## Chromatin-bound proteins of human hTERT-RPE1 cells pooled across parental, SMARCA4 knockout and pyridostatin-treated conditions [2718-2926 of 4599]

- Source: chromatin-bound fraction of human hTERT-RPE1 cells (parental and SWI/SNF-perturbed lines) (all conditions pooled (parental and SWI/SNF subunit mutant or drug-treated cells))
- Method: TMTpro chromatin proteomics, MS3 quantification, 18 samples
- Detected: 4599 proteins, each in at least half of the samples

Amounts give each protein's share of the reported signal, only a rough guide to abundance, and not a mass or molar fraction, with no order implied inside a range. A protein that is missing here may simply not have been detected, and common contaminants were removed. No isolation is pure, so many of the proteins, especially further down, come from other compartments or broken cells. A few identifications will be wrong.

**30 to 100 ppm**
Symbol	Annotated in
ABR	cell projection and dendritic spine
ACAA2	mitochondrion
ACACA	cytoplasm and cytosol
ACOX1	peroxisome
ACTR6	cytoplasm and cytoskeleton
AMPD2	
ANK2	cytoplasm and cytoskeleton
AP3S1	Golgi and cytoplasmic vesicle membrane
ARB2A	nucleus and cytoplasm
ARF5	Golgi and cytoplasm
ATM	nucleus and cytoplasmic vesicle
ATP6V1H	cytoplasmic vesicle and clathrin-coated vesicle membrane
AUP1	endoplasmic reticulum and lipid droplet
B4GALT1	Golgi and cell membrane
BCL7B	
CAMK2G	sarcoplasmic reticulum membrane
CBFB	nucleus
CC2D1A	cytoplasm and nucleus
CCDC106	nucleus
CCNY	cell membrane and nucleus
CDC16	cytoplasm and cytoskeleton
CDH6	cell membrane
CDK5RAP2	cytoplasm and cytoskeleton
CEP85	cytoplasm and cytoskeleton
CHMP6	endomembrane system and endosome membrane
CHRDL1	secreted
CLASP1	cytoplasm and cytoskeleton
CPNE2	cytoplasm and nucleus
CREB3L2	endoplasmic reticulum and nucleus
CROCC	cytoplasm and cytoskeleton
CSTF2T	nucleus
CUL2	nucleus
CUL5	nucleus
CWC15	nucleus
CYB5A	endoplasmic reticulum and microsome membrane
DNAJB12	endoplasmic reticulum and nucleus
DNAJC17	cytoplasm and nucleus
DYNLRB1	cytoplasm and cytoskeleton
ECSIT	cytoplasm and nucleus
EIF1AY	cytoplasm
EIF2D	cytoplasm
EIF3F	cytoplasm
EIF4B	
ELL	nucleus and cajal body
EML4	cytoplasm and cytoskeleton
ENY2	nucleus and nucleoplasm
ERI3	
EXT1	Golgi and endoplasmic reticulum
EXTL2	endoplasmic reticulum and secreted
FRYL	
FXR2	cytoplasm and cytoplasmic ribonucleoprotein granule
FYN	cytoplasm and nucleus
G3BP2	cytoplasm and stress granule
GALNT16	Golgi
GARS1	cytoplasm and cell projection
GFM1	mitochondrion
GID8	cytoplasm and nucleus
GIGYF2	
GOLPH3	Golgi and mitochondrion
GOSR2	Golgi and endoplasmic reticulum
GPALPP1	
GPR107	cell membrane and Golgi
GRK6	membrane
GRWD1	nucleus and nucleolus
GSK3A	
GTF2H4	nucleus
GTF2IRD1	nucleus
GTPBP6	
GULP1	cytoplasm
HAX1	mitochondrion and endoplasmic reticulum
HIP1R	cytoplasm and perinuclear region
HMOX1	endoplasmic reticulum
HS2ST1	Golgi
HSDL2	peroxisome and mitochondrion
HSPBP1	
ICMT	endoplasmic reticulum
ING2	nucleus
KGD4	mitochondrion
KIFBP	cytoplasm and cytoskeleton
KRIT1	cytoplasm and cytoskeleton
LAMA4	secreted and extracellular space
LAMTOR3	late endosome membrane
LARP4B	cytoplasm and cytosol
LBR	nucleus and endoplasmic reticulum
LDLR	cell membrane and membrane
LMAN2L	endoplasmic reticulum and Golgi
MAN2A2	Golgi
MAP1S	nucleus and cytoplasm
MAP4K4	cytoplasm
MARCKSL1	cytoplasm and cytoskeleton
MCM10	nucleus
MEAK7	membrane and cytoplasm
MESD	endoplasmic reticulum
MFF	mitochondrion and peroxisome
MIA2	endoplasmic reticulum
MICA	cell membrane and cytoplasm
MICAL3	cytoplasm and cell cortex
MIS18A	nucleus and chromosome
MND1	nucleus
MNT	nucleus
MRPL13	mitochondrion
MRPL22	mitochondrion
MRPL3	mitochondrion
MRPL42	mitochondrion
MRPL58	mitochondrion
MRPS26	mitochondrion
MRPS34	mitochondrion
MRRF	mitochondrion
MT-ND5	mitochondrion
MUS81	nucleus and nucleolus
NAA40	cytoplasm and nucleus
NDUFA2	mitochondrion
NDUFB7	mitochondrion
NEGR1	cell membrane
NFIL3	nucleus
NFXL1	membrane
NFYB	nucleus
NID2	secreted and extracellular space
NMNAT1	nucleus
NOP10	nucleus and nucleolus
NOTCH1	cell membrane and late endosome membrane
NPM3	nucleus and nucleolus
NR2F6	nucleus
OCRL	cytoplasmic vesicle and phagosome membrane
PARD3	cytoplasm and endomembrane system
PDCD10	cytoplasm and Golgi
PIBF1	cytoplasm and cytoskeleton
PKP4	cell junction and desmosome
PMF1	nucleus and chromosome
PMPCA	mitochondrion
PPFIA1	cytoplasm and cell cortex
PPHLN1	nucleus and cytoplasm
PPIL3	
PPP3R1	cytoplasm and cytosol
PRCP	lysosome
PRKCSH	endoplasmic reticulum
PRRC2A	cytoplasm and nucleus
PSMG1	cytoplasm and endoplasmic reticulum
PTPRS	cell membrane and cell projection
PWWP3A	nucleus
PXDN	secreted and extracellular space
PYCR1	mitochondrion
PYCR2	cytoplasm and mitochondrion
QSOX2	membrane and secreted
RAB3GAP1	cytoplasm and endoplasmic reticulum
RAB8A	cell membrane and Golgi
RASA1	cytoplasm
RBM12	nucleus
RBM27	cytoplasm and nucleus
RBMX2	nucleus
RIC8A	cytoplasm and cell cortex
RINT1	cytoplasm and endoplasmic reticulum
RNF11	early endosome and recycling endosome
RO60	cytoplasm
ROR1	membrane and cell projection
RP2	cell membrane and cell projection
RPL36	cytoplasm and cytosol
RPP14	nucleus and nucleolus
RPP25L	nucleus
RPS19BP1	nucleus and nucleolus
SAP30	nucleus
SARS1	cytoplasm and nucleus
SEC62	endoplasmic reticulum
SHC1	cytoplasm and cell junction
SINHCAF	nucleus
SKIC2	nucleus and cytoplasm
SLC20A1	cell membrane
SLC39A10	cell membrane and apical cell membrane
SLC4A7	basolateral cell membrane and apical cell membrane
SNX12	membrane
SORD	mitochondrion and cell projection
SRSF6	nucleus
STEAP1	endosome membrane and cell membrane
STX16	Golgi and cytoplasm
SUPT20H	nucleus
SYAP1	cytoplasm and perinuclear region
TBK1	cytoplasm
TBP	nucleus
TCAF1	cell membrane
TELO2	cytoplasm and membrane
TIMM21	mitochondrion
TMCO1	endoplasmic reticulum and Golgi
TMED1	cell membrane and endoplasmic reticulum
TMEM223	mitochondrion
TMEM263	membrane
TMX2	endoplasmic reticulum and mitochondrion
TNFAIP2	
TNS3	cell junction and focal adhesion
TOMM20	mitochondrion
TOP3A	mitochondrion
TPM4	cytoplasm and cytoskeleton
TRIM32	cytoplasm and mitochondrion
TRPM7	cell membrane and cytoplasmic vesicle membrane
TUBA1C	cytoplasm and cytoskeleton
TUBGCP4	cytoplasm and cytoskeleton
TXNDC12	endoplasmic reticulum
TYK2	
UBE2NL	
UBFD1	
UBQLN1	cytoplasm and nucleus
UBTD1	
UMPS	
UQCR10	mitochondrion
VEZF1	nucleus
YARS2	mitochondrion
YES1	cell membrane and cytoplasm
ZBED5	
ZFPL1	Golgi
ZGPAT	nucleus